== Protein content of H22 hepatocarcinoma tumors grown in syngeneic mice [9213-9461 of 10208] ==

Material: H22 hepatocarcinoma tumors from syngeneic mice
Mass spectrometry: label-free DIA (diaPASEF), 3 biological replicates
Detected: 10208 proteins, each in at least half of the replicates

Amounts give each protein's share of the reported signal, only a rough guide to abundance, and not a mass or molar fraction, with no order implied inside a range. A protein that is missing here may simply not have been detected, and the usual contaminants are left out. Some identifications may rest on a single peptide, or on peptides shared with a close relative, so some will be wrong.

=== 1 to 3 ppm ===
Acan – Aggrecan core protein
Ace2 – Angiotensin-converting enzyme 2
Adck2 – Uncharacterized aarF domain-containing protein kinase 2
Aff1 – AF4/FMR2 family member 1
Agap2 – Arf-GAP with GTPase, ANK repeat and PH domain-containing protein 2
Akr1c18 – Aldo-keto reductase family 1 member C18
Aldh3b3 – Aldehyde dehydrogenase family 3 member B3
Alms1 – Centrosome-associated protein ALMS1
Ank2 – Ankyrin-2
Apba1 – Amyloid-beta A4 precursor protein-binding family A member 1
Arhgap11a – Rho GTPase-activating protein 11A
Arhgap24 – Rho GTPase-activating protein 24
Arsg – Arylsulfatase G
Arsk – Arylsulfatase K
Asnsd1 – Asparagine synthetase domain-containing protein 1
Atg16l2 – Protein Atg16l2
Atp13a4 – Probable cation-transporting ATPase 13A4
Atp23 – Mitochondrial inner membrane protease ATP23 homolog
Atrnl1 – Attractin-like protein 1
Bdh1 – D-beta-hydroxybutyrate dehydrogenase, mitochondrial
Bicral – BRD4-interacting chromatin-remodeling complex-associated protein-like
C1qtnf1 – Complement C1q tumor necrosis factor-related protein 1
Cables2 – CDK5 and ABL1 enzyme substrate 2
Card10 – Caspase recruitment domain-containing protein 10
Carmil1 – F-actin-uncapping protein LRRC16A
Cbx4 – E3 SUMO-protein ligase CBX4
Cd300lg – CMRF35-like molecule 9
Cd59a – CD59A glycoprotein
Cenpl – Centromere protein L
Cenpm – Centromere protein M
Cep162 – Centrosomal protein of 162 kDa
Cep85l – Centrosomal protein of 85 kDa-like
Cerk – Ceramide kinase
Chchd7 – Coiled-coil-helix-coiled-coil-helix domain-containing protein 7
Chd9 – Chromodomain-helicase-DNA-binding protein 9
Col28a1 – Collagen alpha-1(XXVIII) chain
Col7a1 – Collagen alpha-1(VII) chain
Coq10b – Coenzyme Q-binding protein COQ10 homolog B, mitochondrial
Cpt1c – Palmitoyl thioesterase CPT1C
Csgalnact1 – Chondroitin sulfate N-acetylgalactosaminyltransferase 1
Cstf2t – Cleavage stimulation factor subunit 2 tau variant
Cxcl16 – C-X-C motif chemokine 16
Dagla – Diacylglycerol lipase-alpha
Dhrs9 – Dehydrogenase/reductase SDR family member 9
Dixdc1 – Dixin
Dlg3 – Disks large homolog 3
Dpep2 – Dipeptidase 2
Dynlt3 – Dynein light chain Tctex-type 3
E4f1 – Transcription factor E4F1
Enpp2 – Autotaxin
Espn – Espin
Evc – EvC complex member EVC
F2r – Proteinase-activated receptor 1
Fam219b – Protein FAM219B
Fgd1 – FYVE, RhoGEF and PH domain-containing protein 1
Fgd4 – FYVE, RhoGEF and PH domain-containing protein 4
Fgfr1 – Fibroblast growth factor receptor 1
Fhip1a – FHF complex subunit HOOK-interacting protein 1A
Flt4 – Vascular endothelial growth factor receptor 3
Galnt12 – Polypeptide N-acetylgalactosaminyltransferase 12
Gas1 – Growth arrest-specific protein 1
Gas2l3 – GAS2-like protein 3
Gask1b – Golgi-associated kinase 1B
Gcnt2 – N-acetyllactosaminide beta-1,6-N-acetylglucosaminyl-transferase
Gen1 – Flap endonuclease GEN homolog 1
Ggt1 – Glutathione hydrolase 1 proenzyme
Ghr – Growth hormone receptor
Gmpr – GMP reductase 1
Gnaz – Guanine nucleotide-binding protein G(z) subunit alpha
Gse1 – Genetic suppressor element 1
Gtdc1 – tRNA-queuosine alpha-mannosyltransferase
Gucy1b1 – Guanylate cyclase soluble subunit beta-1
Gulp1 – PTB domain-containing engulfment adapter protein 1
Haao – 3-hydroxyanthranilate 3,4-dioxygenase
Hacd1 – Very-long-chain (3R)-3-hydroxyacyl-CoA dehydratase 1
Heg1 – Protein HEG homolog 1
Hlcs – Biotin--protein ligase
Hoatz – Cilia- and flagella-associated protein HOATZ
Hopx – Homeodomain-only protein
Htra3 – Serine protease HTRA3
Ids – Iduronate 2-sulfatase
Ifitm1 – Interferon-induced transmembrane protein 1
Ift57 – Intraflagellar transport protein 57 homolog
Ift80 – Intraflagellar transport protein 80 homolog
Ikzf5 – Zinc finger protein Pegasus
Il18bp – Interleukin-18-binding protein
Il1r1 – Interleukin-1 receptor type 1
Inhba – Inhibin beta A chain
Inip – SOSS complex subunit C
Inpp5e – Phosphatidylinositol polyphosphate 5-phosphatase type IV
Irf4 – Interferon regulatory factor 4
Irs1 – Insulin receptor substrate 1
Itgb1bp1 – Integrin beta-1-binding protein 1
Itpripl1 – Inositol 1,4,5-trisphosphate receptor-interacting protein-like 1
Kbtbd8 – Kelch repeat and BTB domain-containing protein 8
Kdm6a – Lysine-specific demethylase 6A
Kel – Kell blood group glycoprotein homolog
Kif1a – Kinesin-like protein KIF1A
Klhl15 – Kelch-like protein 15
Kmt2e – Inactive histone-lysine N-methyltransferase 2E
Krt7 – Keratin, type II cytoskeletal 7
Lins1 – Protein Lines homolog 1
Lmod1 – Leiomodin-1
Lrp6 – Low-density lipoprotein receptor-related protein 6
Lrrc32 – Transforming growth factor beta activator LRRC32
Lrrcc1 – Leucine-rich repeat and coiled-coil domain-containing protein 1
Lst1 – Leukocyte-specific transcript 1 protein
Lyz1 – Lysozyme C-1
Macir – Macrophage immunometabolism regulator
Map7d2 – MAP7 domain-containing protein 2
Mapkapk5 – MAP kinase-activated protein kinase 5
Mex3b – RNA-binding protein MEX3B
Mib2 – E3 ubiquitin-protein ligase MIB2
Miga1 – Mitoguardin 1
Milr1 – Allergin-1
Mmgt2 – Membrane magnesium transporter 2
Moxd1 – DBH-like monooxygenase protein 1
Mplkip – M-phase-specific PLK1-interacting protein
Ms4a1 – B-lymphocyte antigen CD20
Ms4a6c – Membrane-spanning 4-domains subfamily A member 6C
Msi1 – RNA-binding protein Musashi homolog 1
Msl3 – MSL complex subunit 3
Mvb12b – Multivesicular body subunit 12B
Mxra8 – Matrix remodeling-associated protein 8
Mynn – Myoneurin
Neil1 – Endonuclease 8-like 1
Nek1 – Serine/threonine-protein kinase Nek1
Neu3 – Sialidase-3
Nfia – Nuclear factor 1 A-type
Otud1 – OTU domain-containing protein 1
P01665 – Ig kappa chain V-III region PC 7043
P01809 – Ig heavy chain V region X24
Paqr4 – Progestin and adipoQ receptor family member 4
Paxx – Protein PAXX
Pcbp3 – Poly(rC)-binding protein 3
Pcdh12 – Protocadherin-12
Pde4d – 3',5'-cyclic-AMP phosphodiesterase 4D
Pdgfrl – Platelet-derived growth factor receptor-like protein
Pdxp – Chronophin
Pear1 – Platelet endothelial aggregation receptor 1
Phf19 – PHD finger protein 19
Phf21a – PHD finger protein 21A
Pias3 – E3 SUMO-protein ligase PIAS3
Pid1 – PTB-containing, cubilin and LRP1-interacting protein
Piga – Phosphatidylinositol N-acetylglucosaminyltransferase subunit A
Pilra – Paired immunoglobulin-like type 2 receptor alpha
Plekhg5 – Pleckstrin homology domain-containing family G member 5
Polh – DNA polymerase eta
Ppm1k – Protein phosphatase Mn(2+)-dependent 1K
Ppp1r14a – Protein phosphatase 1 regulatory subunit 14A
Prdm4 – PR domain zinc finger protein 4
Prrx1 – Paired mesoderm homeobox protein 1
Psen2 – Presenilin-2
Ptgir – Prostacyclin receptor
Ptpn4 – Tyrosine-protein phosphatase non-receptor type 4
Q99KU6 – Bombesin receptor-activated protein C6orf89 homolog
Rap1gap – Rap1 GTPase-activating protein 1
Rapgef3 – Rap guanine nucleotide exchange factor 3
Rexo1 – RNA exonuclease 1 homolog
Rftn2 – Raftlin-2
Rfxap – Regulatory factor X-associated protein
Rit1 – GTP-binding protein Rit1
Rnf146 – E3 ubiquitin-protein ligase RNF146
Rxylt1 – Ribitol-5-phosphate xylosyltransferase 1
Sec22a – Vesicle-trafficking protein SEC22a
Sema3e – Semaphorin-3E
Sema3f – Semaphorin-3F
Serpina3c – Serine protease inhibitor A3C
Setd1b – Histone-lysine N-methyltransferase SETD1B
Sh2d1a – SH2 domain-containing protein 1A
Slc18b1 – MFS-type transporter SLC18B1
Slc25a26 – Mitochondrial S-adenosylmethionine carrier protein
Slc35c2 – Solute carrier family 35 member C2
Slc40a1 – Ferroportin
Slco4c1 – Solute carrier organic anion transporter family member 4C1
Slfn2 – Schlafen family member 2
Slx4 – Structure-specific endonuclease subunit SLX4
Snx20 – Sorting nexin-20
Spata2 – Spermatogenesis-associated protein 2
Spred1 – Sprouty-related, EVH1 domain-containing protein 1
St8sia4 – CMP-N-acetylneuraminate-poly-alpha-2,8-sialyltransferase
Stbd1 – Starch-binding domain-containing protein 1
Stfa3 – Stefin-3
Stil – SCL-interrupting locus protein homolog
Sult1a1 – Sulfotransferase 1A1
Sult2b1 – Sulfotransferase 2B1
Swsap1 – ATPase SWSAP1
Sycp2l – Synaptonemal complex protein 2-like
Syde1 – Rho GTPase-activating protein SYDE1
Syp – Synaptophysin
Sytl1 – Synaptotagmin-like protein 1
Tbc1d12 – TBC1 domain family member 12
Tbx3 – T-box transcription factor TBX3
Tec – Tyrosine-protein kinase Tec
Thnsl2 – Threonine synthase-like 2
Tlcd2 – TLC domain-containing protein 2
Tlr4 – Toll-like receptor 4
Tm2d1 – TM2 domain-containing protein 1
Tm7sf2 – Delta(14)-sterol reductase TM7SF2
Tmem40 – Transmembrane protein 40
Tmem94 – Transmembrane protein 94
Tnfaip1 – BTB/POZ domain-containing adapter for CUL3-mediated RhoA degradation protein 2
Tnrc18 – Trinucleotide repeat-containing gene 18 protein
Trpm7 – Transient receptor potential cation channel subfamily M member 7
Tspan5 – Tetraspanin-5
Ttc32 – Tetratricopeptide repeat protein 32
Ttc8 – Tetratricopeptide repeat protein 8
Ttll4 – Tubulin monoglutamylase TTLL4
Tulp4 – Tubby-related protein 4
Ube3d – E3 ubiquitin-protein ligase E3D
Usp13 – Ubiquitin carboxyl-terminal hydrolase 13
Usp37 – Ubiquitin carboxyl-terminal hydrolase 37
Usp54 – Ubiquitin carboxyl-terminal hydrolase 54
Ust – Uronyl 2-sulfotransferase
Uvssa – UV-stimulated scaffold protein A
Xrcc2 – DNA repair protein XRCC2
Zbed3 – Zinc finger BED domain-containing protein 3
Zbtb9 – Zinc finger and BTB domain-containing protein 9
Zc3h3 – Zinc finger CCCH domain-containing protein 3
Zdhhc16 – Palmitoyltransferase ZDHHC16
Zdhhc24 – Probable palmitoyltransferase ZDHHC24
Zfp2 – Zinc finger protein ZFP2
Zfp26 – Zinc finger protein 26
Zfp41 – Zinc finger protein 41
Zfp809 – Zinc finger protein 809
Zfyve21 – Zinc finger FYVE domain-containing protein 21
Zgrf1 – 5'-3' DNA helicase ZGRF1
Zkscan3 – Zinc finger protein with KRAB and SCAN domains 3
Znf524 – Zinc finger protein 524
Znf569 – Zinc finger protein 569
Znf827 – Zinc finger protein 827

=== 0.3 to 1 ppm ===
C2cd3 – C2 domain-containing protein 3
Ccbe1 – Collagen and calcium-binding EGF domain-containing protein 1
Ddit4 – DNA damage-inducible transcript 4 protein
Kctd3 – BTB/POZ domain-containing protein KCTD3
Ksr1 – Kinase suppressor of Ras 1
Mup2 – Major urinary protein 2
Nprl2 – GATOR1 complex protein NPRL2
Prss8 – Prostasin
Rhbdd3 – Rhomboid domain-containing protein 3
Rpusd1 – RNA pseudouridylate synthase domain-containing protein 1
Sh2b3 – SH2B adapter protein 3
Siglec5 – Sialic acid-binding Ig-like lectin 5
Slc31a2 – Protein SLC31A2
Tmco3 – Transmembrane and coiled-coil domain-containing protein 3
Vnn1 – Pantetheinase
Zfp36 – mRNA decay activator protein ZFP36
Zfp646 – Zinc finger protein 646
Znf12 – Zinc finger protein 12